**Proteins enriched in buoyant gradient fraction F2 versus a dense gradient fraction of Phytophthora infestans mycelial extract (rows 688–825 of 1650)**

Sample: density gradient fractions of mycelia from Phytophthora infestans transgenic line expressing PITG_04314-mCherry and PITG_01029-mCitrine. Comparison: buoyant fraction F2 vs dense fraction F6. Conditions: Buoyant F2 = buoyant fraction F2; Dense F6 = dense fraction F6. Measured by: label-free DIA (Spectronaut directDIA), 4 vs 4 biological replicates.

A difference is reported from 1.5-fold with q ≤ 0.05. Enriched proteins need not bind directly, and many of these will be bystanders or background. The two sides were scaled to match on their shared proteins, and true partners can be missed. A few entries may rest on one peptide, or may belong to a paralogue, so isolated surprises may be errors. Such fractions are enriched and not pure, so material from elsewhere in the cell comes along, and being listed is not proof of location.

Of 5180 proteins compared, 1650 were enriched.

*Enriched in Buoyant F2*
gene	protein_name	fold	replicates_agreeing
PITG_15137	hypothetical protein	8.9×	4/4
PITG_10993	CASP-like protein	8.9×	4/4
PITG_14455	Cation Diffusion Facilitator (CDF) Family	8.9×	4/4
PITG_00291	scavenger mRNA-decapping enzyme DcpS, putative	8.9×	4/4
PITG_11232	conserved hypothetical protein	8.9×	4/4
PITG_19817	conserved hypothetical protein	8.9×	4/4
PITG_18008	conserved hypothetical protein	8.9×	4/4
PITG_08111	oxidoreductase htatip2-like protein	8.9×	4/4
PITG_07104	ADP-ribosylation factor GTPase-activating protein, putative	8.8×	4/4
PITG_14230	calcium-transporting ATPase sarcoplasmic/endoplasmic reticulum type, putative	8.8×	4/4
PITG_06176	conserved hypothetical protein	8.8×	4/4
PITG_05502	calcineurin-like phosphoesterase, putative	8.8×	4/4
PITG_09419	gamma-soluble NSF attachment protein, putative	8.8×	4/4
PITG_19880	hypothetical protein	8.8×	4/4
PITG_10027	alpha-N-acetylglucosaminidase (NAGLU), putative	8.8×	4/4
PITG_07974	conserved hypothetical protein	8.7×	4/4
PITG_02127	conserved hypothetical protein	8.7×	4/4
PITG_13250	Mitochondrial Protein Translocase (MPT) Family	8.7×	4/4
PITG_00409	rho GDP-dissociation inhibitor	8.7×	4/4
PITG_10207	Mitochondrial Carrier (MC) Family	8.7×	4/4
PITG_06328	Rab8 family GTPase, putative	8.7×	4/4
PITG_14561	Chloride Channel (ClC) Family	8.7×	4/4
PITG_13043	conserved hypothetical protein	8.6×	4/4
PITG_21186	conserved hypothetical protein	8.6×	4/4
PITG_06478	secreted RxLR effector peptide protein, putative	8.6×	4/4
PITG_00664	conserved hypothetical protein	8.6×	4/4
PITG_16736	adenylosuccinate synthetase	8.6×	4/4
PITG_10455	conserved hypothetical protein	8.6×	4/4
PITG_01605	serine palmitoyltransferase, putative	8.6×	4/4
PITG_07550	secreted RxLR effector peptide protein, putative	8.5×	4/4
PITG_12503	conserved hypothetical protein	8.5×	4/4
PITG_00629	conserved hypothetical protein	8.5×	4/4
PITG_06142	copine-like protein	8.5×	4/4
PITG_00203	mitochondrial-processing peptidase subunit beta	8.5×	4/4
PITG_06215	conserved hypothetical protein	8.5×	4/4
PITG_05579	catalase-peroxidase, putative	8.5×	4/4
PITG_03877	conserved hypothetical protein	8.5×	4/4
PITG_07341	conserved hypothetical protein	8.5×	4/4
PITG_02627	conserved hypothetical protein	8.5×	4/4
PITG_05127	fatty acid desaturase, putative	8.5×	4/4
PITG_20799	conserved hypothetical protein	8.5×	4/4
PITG_15980	glycoside hydrolase, putative	8.4×	4/4
PITG_19550	phosphatidylserine decarboxylase, putative	8.4×	4/4
PITG_10462	conserved hypothetical protein	8.4×	4/4
PITG_06613	hypothetical protein	8.4×	4/4
PITG_17997	conserved hypothetical protein	8.4×	3/3
PITG_01964	conserved hypothetical protein	8.4×	4/4
PITG_02802	stomatin-like protein	8.3×	4/4
PITG_16492	conserved hypothetical protein	8.3×	4/4
PITG_00189	conserved hypothetical protein	8.3×	4/4
PITG_14888	conserved hypothetical protein	8.3×	4/4
PITG_03790	conserved hypothetical protein	8.3×	4/4
PITG_13512	peptidyl-prolyl cis-trans isomerase B precursor	8.3×	4/4
PITG_21328	hypothetical protein	8.3×	4/4
PITG_11029	conserved hypothetical protein	8.2×	4/4
PITG_18747	GlcNac transferase	8.2×	4/4
PITG_01580	conserved hypothetical protein	8.2×	4/4
PITG_08342	conserved hypothetical protein	8.2×	4/4
PITG_00827	prohibitin	8.2×	4/4
PITG_07033	conserved hypothetical protein	8.2×	4/4
PITG_00880	conserved hypothetical protein	8.2×	4/4
PITG_07409	conserved hypothetical protein	8.2×	4/4
PITG_18786	conserved hypothetical protein	8.2×	4/4
PITG_12574	Rab2 family GTPase, putative	8.2×	4/4
PITG_06767	Gpr7 transmembrane protein	8.1×	4/4
PITG_00492	cytochrome c peroxidase, mitochondrial precursor	8.1×	4/4
PITG_17945	chitinase, putative	8.1×	4/4
PITG_11452	conserved hypothetical protein	8.1×	4/4
PITG_09872	cell 5A endo-1,4-betaglucanase	8.1×	4/4
PITG_08032	P-type ATPase (P-ATPase) Superfamily	8.1×	4/4
PITG_03177	conserved hypothetical protein	8.1×	4/4
PITG_21336	patatin like protein	8×	4/4
PITG_01932	conserved hypothetical protein	8×	4/4
PITG_08566	conserved hypothetical protein	8×	4/4
PITG_10479	conserved hypothetical protein	8×	4/4
PITG_18094	conserved hypothetical protein	8×	4/4
PITG_02283	conserved hypothetical protein	8×	4/4
PITG_07275	conserved hypothetical protein	7.9×	4/4
PITG_06948	ubiquitin-conjugating enzyme E2, putative	7.9×	4/4
PITG_00839	conserved hypothetical protein	7.9×	4/4
PITG_03054	conserved hypothetical protein	7.8×	4/4
PITG_08827	VAC14 family protein	7.8×	4/4
PITG_12119	ATPase family AAA domain-containing protein 3A	7.8×	4/4
PITG_20383	conserved hypothetical protein	7.8×	4/4
PITG_19004	conserved hypothetical protein	7.8×	4/4
PITG_16233	secreted RxLR effector peptide protein, putative	7.8×	4/4
PITG_09362	conserved hypothetical protein	7.7×	4/4
PITG_05561	conserved hypothetical protein	7.7×	4/4
PITG_01973	conserved hypothetical protein	7.7×	4/4
PITG_07243	conserved hypothetical protein	7.7×	4/4
PITG_05740	conserved hypothetical protein	7.7×	4/4
PITG_05929	conserved hypothetical protein	7.7×	4/4
PITG_08396	conserved hypothetical protein	7.7×	4/4
PITG_19604	elicitin-like protein	7.7×	3/3
PITG_00148	programmed cell death 6-interacting protein, putative	7.7×	4/4
PITG_05610	conserved hypothetical protein	7.6×	4/4
PITG_13729	conserved hypothetical protein	7.6×	4/4
PITG_16015	ribonuclease, putative	7.6×	4/4
PITG_00546	myosin-like protein	7.6×	4/4
PITG_09493	Mitochondrial Protein Translocase (MPT) Family	7.6×	4/4
PITG_19168	conserved hypothetical protein	7.6×	4/4
PITG_10888	Resistance-Nodulation-Cell Division (RND) Superfamily	7.6×	4/4
PITG_11605	aldehyde dehydrogenase, putative	7.6×	4/4
PITG_00110	cytochrome c1 heme lyase, putative	7.5×	4/4
PITG_02980	conserved hypothetical protein	7.5×	4/4
PITG_02282	acyl-CoA dehydrogenase, putative	7.5×	4/4
PITG_12041	cysteine protease family C01A, putative	7.4×	4/4
PITG_07233	GPI inositol-deacylase, putative	7.4×	4/4
PITG_15641	conserved hypothetical protein	7.4×	4/4
PITG_19857	conserved hypothetical protein	7.4×	4/4
PITG_03318	conserved hypothetical protein	7.4×	3/3
PITG_10284	cellulose binding elicitor lectin (CBEL), putative	7.4×	3/3
PITG_21523	cytochrome P450, putative	7.4×	4/4
PITG_11704	lectin, putative	7.4×	4/4
PITG_01447	serine protease family S10, putative	7.3×	4/4
PITG_13056	Mitochondrial Carrier (MC) Family	7.3×	4/4
PITG_18316	phospholipid hydroperoxide glutathione peroxidase, putative	7.3×	4/4
PITG_08332	conserved hypothetical protein	7.3×	4/4
PITG_06357	transmembrane protein, putative	7.3×	4/4
PITG_03750	endo-1,3(4)-beta-glucanase, putative	7.3×	4/4
PITG_10862	cytochrome c oxidase assembly protein COX11, mitochondrial precursor	7.3×	4/4
PITG_11701	CLPTM1-like membrane protein, putative	7.3×	4/4
PITG_02515	LETM1 and EF-hand domain-containing protein 1, putative	7.2×	4/4
PITG_10763	lysocardiolipin acyltransferase, putative	7.2×	4/4
PITG_06992	glucosidase 2 subunit beta, putative	7.2×	4/4
PITG_19049	conserved hypothetical protein	7.2×	4/4
PITG_20313	Cation Diffusion Facilitator (CDF) Family	7.2×	4/4
PITG_08896	conserved hypothetical protein	7.2×	4/4
PITG_10020	glucosidase 2 subunit beta-like protein	7.2×	4/4
PITG_11889	putative GPI-anchored serine-threonine rich hypothetical protein	7.2×	4/4
PITG_21720	conserved hypothetical protein	7.2×	4/4
PITG_08801	conserved hypothetical protein	7.2×	4/4
PITG_03382	conserved hypothetical protein	7.2×	4/4
PITG_02430	conserved hypothetical protein	7.1×	4/4
PITG_09452	MMP37-like protein	7.1×	4/4
PITG_13997	serine/threonine protein kinase	7.1×	4/4
PITG_03910	sulfhydryl oxidase, putative	7.1×	4/4
PITG_11013	guanylate kinase	7.1×	4/4